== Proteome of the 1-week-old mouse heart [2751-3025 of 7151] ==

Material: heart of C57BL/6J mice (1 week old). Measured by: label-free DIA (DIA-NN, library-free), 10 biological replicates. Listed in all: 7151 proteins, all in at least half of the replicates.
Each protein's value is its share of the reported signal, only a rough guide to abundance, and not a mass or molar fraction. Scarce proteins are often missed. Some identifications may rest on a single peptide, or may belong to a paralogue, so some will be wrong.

• Wrn – Bifunctional 3'-5' exonuclease/ATP-dependent helicase WRN  21 ppm, seen in 8 of 10
• Ctnnbl1 – Beta-catenin-like protein 1  21 ppm
• Nudt7 – Peroxisomal coenzyme A diphosphatase NUDT7  21 ppm
• Rwdd1 – RWD domain-containing protein 1  21 ppm
• Zranb2 – Zinc finger Ran-binding domain-containing protein 2  21 ppm
• Pgm3 – Phosphoacetylglucosamine mutase  21 ppm
• Bcs1l – Mitochondrial chaperone BCS1  21 ppm
• Sanbr – SANT and BTB domain regulator of class switch recombination  21 ppm
• Ttll12 – Tubulin--tyrosine ligase-like protein 12  21 ppm
• Nhp2 – H/ACA ribonucleoprotein complex subunit 2  21 ppm
• Cert1 – Ceramide transfer protein  21 ppm
• Tmlhe – Trimethyllysine dioxygenase, mitochondrial  21 ppm
• Vti1b – Vesicle transport through interaction with t-SNAREs homolog 1B  21 ppm
• Sirt2 – NAD-dependent protein deacetylase sirtuin-2  21 ppm
• Chmp1b2 – Charged multivesicular body protein 1B2  21 ppm
• Atp6v1d – V-type proton ATPase subunit D  21 ppm
• Thy1 – Thy-1 membrane glycoprotein  21 ppm
• Tmem186 – Transmembrane protein 186  21 ppm
• Ccdc124 – Coiled-coil domain-containing protein 124  21 ppm
• Creb1 – Cyclic AMP-responsive element-binding protein 1  21 ppm
• Ppig – Peptidyl-prolyl cis-trans isomerase G  21 ppm
• Pcbd1 – Pterin-4-alpha-carbinolamine dehydratase  21 ppm
• Hectd1 – E3 ubiquitin-protein ligase HECTD1  21 ppm
• Slc12a4 – Solute carrier family 12 member 4  20 ppm
• Smtnl1 – Smoothelin-like protein 1  20 ppm, seen in 7 of 10
• Kpna1 – Importin subunit alpha-5  20 ppm
• Gdpd1 – Lysophospholipase D GDPD1  20 ppm
• Capn8 – Calpain-8  20 ppm
• Tmem33 – Transmembrane protein 33  20 ppm
• Cps1 – Carbamoyl-phosphate synthase [ammonia], mitochondrial  20 ppm, seen in 5 of 10
• Xpo7 – Exportin-7  20 ppm
• Slc37a4 – Solute carrier family 37 (glucose-6-phosphate transporter), member 4  20 ppm
• Carm1 – Histone-arginine methyltransferase CARM1  20 ppm
• Vps4a – Vacuolar protein sorting-associated protein 4A  20 ppm
• S100a16 – Protein S100-A16  20 ppm
• Igf2bp2 – Insulin-like growth factor 2 mRNA-binding protein 2  20 ppm
• Eppk1 – Epiplakin  20 ppm
• Gfer – FAD-linked sulfhydryl oxidase ALR  20 ppm
• Mrps12 – Small ribosomal subunit protein uS12m  20 ppm
• Napg – Gamma-soluble NSF attachment protein  20 ppm
• Srp68 – Signal recognition particle subunit SRP68  20 ppm
• Ei24 – Etoposide-induced protein 2.4  20 ppm
• Pnpo – Pyridoxine-5'-phosphate oxidase  20 ppm
• Mrps11 – Small ribosomal subunit protein uS11m  20 ppm
• Ube2h – Ubiquitin-conjugating enzyme E2 H  20 ppm
• Lsm12 – Protein LSM12  20 ppm, seen in 9 of 10
• Itgav – Integrin alpha-V  20 ppm
• Aarsd1 – Alanyl-tRNA editing protein Aarsd1  20 ppm
• Ap1s1 – AP-1 complex subunit sigma-1A  20 ppm
• Raph1 – Ras association (RalGDS/AF-6) and pleckstrin homology domains 1  20 ppm
• Me3 – NADP-dependent malic enzyme, mitochondrial  20 ppm
• Gc – Vitamin D-binding protein  20 ppm
• Actr10 – Actin-related protein 10  20 ppm
• Cbfb – Core-binding factor subunit beta  20 ppm
• Ambp – Protein AMBP  20 ppm
• BC034090 – cDNA sequence BC034090  20 ppm
• Arhgef28 – Rho guanine nucleotide exchange factor 28  20 ppm
• Actr1b – Beta-centractin  20 ppm
• Vps36 – Vacuolar protein-sorting-associated protein 36  20 ppm
• Mettl7a1 – Methyltransferase-like 7A1  20 ppm
• Glyat – Glycine N-acyltransferase  20 ppm, seen in 8 of 10
• Exoc7 – Exocyst complex component 7  20 ppm
• Wnk1 – Serine/threonine-protein kinase WNK1  20 ppm
• Irf2bp2 – Interferon regulatory factor 2-binding protein 2  20 ppm
• Pkn2 – Serine/threonine-protein kinase N2  20 ppm
• Marchf5 – E3 ubiquitin-protein ligase MARCHF5  20 ppm
• Supt5h – Transcription elongation factor SPT5  20 ppm
• Acbd3 – Golgi resident protein GCP60  20 ppm
• Map1s – Microtubule-associated protein 1S  20 ppm
• Srsf11 – Serine and arginine-rich-splicing factor 11  20 ppm
• Prkg1 – cGMP-dependent protein kinase 1  20 ppm
• Mapk9 – Mitogen-activated protein kinase 9  20 ppm
• Nup98 – Nuclear pore complex protein Nup98-Nup96  20 ppm
• Grid2 – Glutamate receptor ionotropic, delta-2  20 ppm
• Rftn1 – Raftlin  20 ppm
• Lactb2 – Endoribonuclease LACTB2  20 ppm
• Slc7a5 – Large neutral amino acids transporter small subunit 1  20 ppm
• Ankrd17 – Ankyrin repeat domain-containing protein 17  20 ppm
• Tjp2 – Tight junction protein 2  20 ppm
• Grcc10 – Protein C10  20 ppm
• Coro1a – Coronin-1A  20 ppm
• Rbm17 – Splicing factor 45  20 ppm
• Pam16 – Mitochondrial import inner membrane translocase subunit TIM16  20 ppm
• Ppp1r2 – Protein phosphatase inhibitor 2  20 ppm
• Sec23b – Protein transport protein Sec23B  20 ppm
• Sec24b – Sec24-related gene family, member B (S. cerevisiae)  20 ppm
• Srpk1 – SRSF protein kinase 1  20 ppm
• Brox – BRO1 domain-containing protein BROX  20 ppm
• Trim47 – E3 ubiquitin-protein ligase TRIM47  20 ppm
• Fam114a2 – Protein FAM114A2  20 ppm
• Uqcc3 – Ubiquinol-cytochrome-c reductase complex assembly factor 3  20 ppm
• Mtrex – Exosome RNA helicase MTR4  20 ppm
• Mrpl27 – Large ribosomal subunit protein bL27m  20 ppm
• Lrp1 – Prolow-density lipoprotein receptor-related protein 1  20 ppm
• Lman2l – VIP36-like protein  20 ppm
• Mki67 – Proliferation marker protein Ki-67  19 ppm
• Yes1 – Tyrosine-protein kinase Yes  19 ppm
• Gpam – Glycerol-3-phosphate acyltransferase 1, mitochondrial  19 ppm
• Mfge8 – Lactadherin  19 ppm
• Osbpl9 – Oxysterol-binding protein-related protein 9  19 ppm
• Serpina3n – Serine protease inhibitor A3N  19 ppm
• Hsph1 – Heat shock protein 105 kDa  19 ppm
• Prelp – Prolargin  19 ppm
• Septin4 – Septin-4  19 ppm
• Gnpda1 – Glucosamine-6-phosphate deaminase 1  19 ppm
• Myh14 – Myosin-14  19 ppm
• Nipsnap3b – Protein NipSnap homolog 3B  19 ppm
• Adi1 – Acireductone dioxygenase  19 ppm
• Tnpo3 – Transportin-3  19 ppm
• Thumpd1 – THUMP domain-containing protein 1  19 ppm
• Rnaset2a/Rnaset2b – Ribonuclease T2-A  19 ppm
• Mpv17 – Mitochondrial inner membrane protein Mpv17  19 ppm
• Gucy1b1 – Guanylate cyclase soluble subunit beta-1  19 ppm
• Babam1 – BRISC and BRCA1-A complex member 1  19 ppm
• Ppp4c – Serine/threonine-protein phosphatase 4 catalytic subunit  19 ppm
• Ndufaf7 – Protein arginine methyltransferase NDUFAF7, mitochondrial  19 ppm
• Qrsl1 – Glutamyl-tRNA(Gln) amidotransferase subunit A, mitochondrial  19 ppm
• Yif1b – Protein YIF1B  19 ppm
• Wbp11 – WW domain-binding protein 11  19 ppm
• Chmp5 – Charged multivesicular body protein 5  19 ppm
• Tsr2 – Pre-rRNA-processing protein TSR2 homolog  19 ppm
• Mpdu1 – Mannose-P-dolichol utilization defect 1 protein  19 ppm
• Coro7 – Coronin-7  19 ppm
• Wdr5 – WD repeat-containing protein 5  19 ppm
• Rabif – Guanine nucleotide exchange factor MSS4  19 ppm
• Acaca – Acetyl-CoA carboxylase 1  19 ppm
• Osbpl3 – Oxysterol-binding protein-related protein 3  19 ppm
• Amacr – Alpha-methylacyl-CoA racemase  19 ppm
• Galnt2 – Polypeptide N-acetylgalactosaminyltransferase 2  19 ppm
• Eri3 – ERI1 exoribonuclease 3  19 ppm
• Antxr2 – Anthrax toxin receptor 2  19 ppm
• Ciao1 – Probable cytosolic iron-sulfur protein assembly protein CIAO1  19 ppm
• Sf3b5 – Splicing factor 3B subunit 5  19 ppm
• Ptrh2 – Peptidyl-tRNA hydrolase 2, mitochondrial  19 ppm
• Ggt5 – Glutathione hydrolase 5 proenzyme  19 ppm
• Cstf1 – Cleavage stimulation factor subunit 1  19 ppm
• Tinagl1 – Tubulointerstitial nephritis antigen-like  19 ppm
• Mrpl48 – Large ribosomal subunit protein mL48  19 ppm
• Htt – Huntingtin  19 ppm
• Kif2a – Kinesin-like protein KIF2A  19 ppm
• Spg7 – Mitochondrial inner membrane m-AAA protease component paraplegin  19 ppm
• Aamdc – Mth938 domain-containing protein  19 ppm
• Nfia – Nuclear factor 1 A-type  19 ppm
• Map2k6 – Dual specificity mitogen-activated protein kinase kinase 6  19 ppm
• Ldah – Lipid droplet-associated hydrolase  19 ppm
• Scaf8 – SR-related and CTD-associated factor 8  19 ppm
• Parl – Presenilin-associated rhomboid-like protein, mitochondrial  19 ppm
• Rnf14 – E3 ubiquitin-protein ligase RNF14  19 ppm
• Hsd17b11 – Estradiol 17-beta-dehydrogenase 11  19 ppm
• Gpaa1 – GPI-anchor transamidase component GPAA1  19 ppm
• Phyh – Phytanoyl-CoA dioxygenase, peroxisomal  19 ppm
• Lactb – Serine beta-lactamase-like protein LACTB, mitochondrial  19 ppm
• Arid1a – AT-rich interactive domain-containing protein 1A  19 ppm
• Spag7 – Sperm-associated antigen 7  19 ppm
• Fdps – Farnesyl pyrophosphate synthase  19 ppm
• Ap3d1 – AP-3 complex subunit delta-1  19 ppm
• Setd3 – Actin-histidine N-methyltransferase  19 ppm
• Tmem201 – Transmembrane protein 201  19 ppm
• Gclm – Glutamate--cysteine ligase regulatory subunit  19 ppm
• Dnajc13 – DnaJ heat shock protein family (Hsp40) member C13  19 ppm
• Ranbp2 – E3 SUMO-protein ligase RanBP2  19 ppm
• Rfk – Riboflavin kinase  19 ppm
• Mia3 – Transport and Golgi organization protein 1 homolog  19 ppm
• Dnm1 – Dynamin-1  19 ppm
• Trim63 – E3 ubiquitin-protein ligase TRIM63  19 ppm
• Cnot1 – CCR4-NOT transcription complex subunit 1  19 ppm
• Yipf5 – Protein YIPF5  19 ppm
• Echdc1 – Ethylmalonyl-CoA decarboxylase  19 ppm
• Erap1 – Endoplasmic reticulum aminopeptidase 1  19 ppm
• Cdc23 – Cell division cycle protein 23 homolog  19 ppm
• Pin4 – Peptidyl-prolyl cis-trans isomerase NIMA-interacting 4  19 ppm
• Syne1 – Nesprin-1  19 ppm
• Fmo3 – Flavin-containing monooxygenase 3  19 ppm, seen in 5 of 10
• Nolc1 – Nucleolar and coiled-body phosphoprotein 1  18 ppm
• Csnk1d – Casein kinase I isoform delta  18 ppm
• Cog6 – Conserved oligomeric Golgi complex subunit 6  18 ppm
• Larp4b – La-related protein 4B  18 ppm
• Mcu – Calcium uniporter protein, mitochondrial  18 ppm
• Gpc4 – Glypican-4  18 ppm
• Arfgap1 – ADP-ribosylation factor GTPase-activating protein 1  18 ppm
• Anapc2 – Anaphase-promoting complex subunit 2  18 ppm
• Ccdc88c – Protein Daple  18 ppm
• Mtif2 – Translation initiation factor IF-2, mitochondrial  18 ppm
• Pfas – Phosphoribosylformylglycinamidine synthase  18 ppm
• Rilpl1 – RILP-like protein 1  18 ppm
• Ptp4a1 – Protein tyrosine phosphatase type IVA 1  18 ppm
• Gbf1 – Golgi-specific brefeldin A-resistance guanine nucleotide exchange factor 1  18 ppm
• Agfg1 – Arf-GAP domain and FG repeat-containing protein 1  18 ppm
• Matn1 – Matrilin-1  18 ppm, seen in 7 of 10
• Eif2b5 – Translation initiation factor eIF2B subunit epsilon  18 ppm
• Prkag1 – 5'-AMP-activated protein kinase subunit gamma-1  18 ppm
• Syap1 – Synapse-associated protein 1  18 ppm
• Plgrkt – Plasminogen receptor (KT)  18 ppm
• Myo1e – Unconventional myosin-Ie  18 ppm
• Ttc38 – Tetratricopeptide repeat protein 38  18 ppm
• Prkaa1 – 5'-AMP-activated protein kinase catalytic subunit alpha-1  18 ppm
• Styxl2 – Serine/threonine/tyrosine-interacting-like protein 2  18 ppm
• Mical1 – [F-actin]-monooxygenase MICAL1  18 ppm
• Gnaq – Guanine nucleotide-binding protein G(q) subunit alpha  18 ppm
• Kif19 – Kinesin-like protein KIF19  18 ppm
• Spcs1 – Signal peptidase complex subunit 1  18 ppm
• Sms – Spermine synthase  18 ppm
• Nup153 – Nuclear pore complex protein Nup153  18 ppm
• Eef1e1 – Eukaryotic translation elongation factor 1 epsilon-1  18 ppm
• Arih1 – E3 ubiquitin-protein ligase ARIH1  18 ppm
• Srp14 – Signal recognition particle 14 kDa protein  18 ppm
• Nudt8 – Mitochondrial coenzyme A diphosphatase NUDT8  18 ppm
• Armc10 – Armadillo repeat-containing protein 10  18 ppm
• Arhgdib – Rho GDP-dissociation inhibitor 2  18 ppm
• Raver1 – Ribonucleoprotein PTB-binding 1  18 ppm
• Wdr82 – WD repeat-containing protein 82  18 ppm
• Rbm20 – RNA-binding protein 20  18 ppm
• Col12a1 – Collagen alpha-1(XII) chain  18 ppm
• Elac2 – Zinc phosphodiesterase ELAC protein 2  18 ppm
• Erc1 – ELKS/Rab6-interacting/CAST family member 1  18 ppm
• Bckdk – Branched-chain alpha-ketoacid dehydrogenase kinase  18 ppm
• Lancl2 – LanC-like protein 2  18 ppm
• Ube3c – Ubiquitin-protein ligase E3C  18 ppm
• Cd44 – CD44 antigen  18 ppm
• Psph – Phosphoserine phosphatase  18 ppm, seen in 9 of 10
• Abcc3 – ATP-binding cassette sub-family C member 3  18 ppm, seen in 8 of 10
• Eml4 – Echinoderm microtubule-associated protein-like 4  18 ppm
• Ik – Protein Red  18 ppm
• Ipo4 – Importin-4  18 ppm
• Uros – Uroporphyrinogen-III synthase  18 ppm
• Dglucy – D-glutamate cyclase, mitochondrial  18 ppm
• Minpp1 – Multiple inositol polyphosphate phosphatase 1  18 ppm
• Rabgap1l – Rab GTPase-activating protein 1-like  18 ppm
• Galm – Galactose mutarotase  18 ppm
• Scrn2 – Secernin-2  18 ppm
• Tceal5 – Transcription elongation factor A protein-like 5  18 ppm
• Lrrfip1 – Leucine-rich repeat flightless-interacting protein 1  18 ppm
• Uba6 – Ubiquitin-like modifier-activating enzyme 6  18 ppm
• Hspa14 – Heat shock 70 kDa protein 14  18 ppm
• Plbd2 – Putative phospholipase B-like 2  18 ppm
• Lyrm7 – Complex III assembly factor LYRM7  18 ppm
• Abraxas2 – BRISC complex subunit Abraxas 2  18 ppm
• Tacc2 – Transforming acidic coiled-coil-containing protein 2  18 ppm
• Drap1 – Dr1-associated corepressor  18 ppm
• Ddx42 – ATP-dependent RNA helicase DDX42  18 ppm
• Cnot3 – CCR4-NOT transcription complex subunit 3  18 ppm
• Glyr1 – Cytokine-like nuclear factor N-PAC  18 ppm
• Cdk2ap1 – Cyclin-dependent kinase 2-associated protein 1  18 ppm
• Bcas2 – Pre-mRNA-splicing factor SPF27  18 ppm
• Fkbp7 – Peptidyl-prolyl cis-trans isomerase FKBP7  18 ppm
• Dhrs7b – Dehydrogenase/reductase SDR family member 7B  18 ppm
• Bsn – Protein bassoon  18 ppm, seen in 6 of 10
• Ca4 – Carbonic anhydrase 4  18 ppm
• Mcrip2 – MAPK regulated corepressor interacting protein 2  18 ppm
• Prpsap1 – Phosphoribosyl pyrophosphate synthase-associated protein 1  18 ppm
• Rhob – Rho-related GTP-binding protein RhoB  18 ppm
• Cdc42ep1 – Cdc42 effector protein 1  18 ppm
• Fdxr – NADPH:adrenodoxin oxidoreductase, mitochondrial  18 ppm
• Rrad – GTP-binding protein RAD  17 ppm
• Acat2 – Acetyl-CoA acetyltransferase, cytosolic  17 ppm
• Zfr – Zinc finger RNA-binding protein  17 ppm
• Arvcf – Splicing regulator ARVCF  17 ppm
• Pdp1 – [Pyruvate dehydrogenase [acetyl-transferring]]-phosphatase 1, mitochondrial  17 ppm
• Pigs – GPI-anchor transamidase component PIGS  17 ppm
• Timm17a – Mitochondrial import inner membrane translocase subunit Tim17-A  17 ppm
• Jpt2 – Jupiter microtubule associated homolog 2  17 ppm
• Alox8 – Polyunsaturated fatty acid lipoxygenase ALOX8  17 ppm, seen in 5 of 10
• Cfdp1 – Craniofacial development protein 1  17 ppm
• Brk1 – Protein BRICK1  17 ppm
• Stk4 – Serine/threonine-protein kinase 4  17 ppm
• Nherf2 – Na(+)/H(+) exchange regulatory cofactor NHE-RF2  17 ppm
• H2-L – H-2 class I histocompatibility antigen, L-D alpha chain  17 ppm
• Hddc2 – 5'-deoxynucleotidase HDDC2  17 ppm
• Cwc15 – Spliceosome-associated protein CWC15 homolog  17 ppm
• Prkag2 – 5'-AMP-activated protein kinase subunit gamma-2  17 ppm
• Rbm10 – RNA-binding protein 10  17 ppm
• Ncbp1 – Nuclear cap-binding protein subunit 1  17 ppm
• Phgdh – D-3-phosphoglycerate dehydrogenase  17 ppm
• Triqk – Triple QxxK/R motif-containing protein  17 ppm, seen in 8 of 10
• Rnf114 – E3 ubiquitin-protein ligase RNF114  17 ppm